Title: ACTG1 Uncharacterized protein in Cavia porcellus

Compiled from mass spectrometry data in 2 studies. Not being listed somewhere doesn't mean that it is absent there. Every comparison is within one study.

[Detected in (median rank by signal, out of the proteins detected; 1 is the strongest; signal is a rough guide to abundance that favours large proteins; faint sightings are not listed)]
sclera  rank 7 of 6100 (1 study)
choroid  rank 10 of 6700 (1 study)
cochlea  rank 6 of 1300 (1 study)
retina  rank 17 of 6600 (1 study)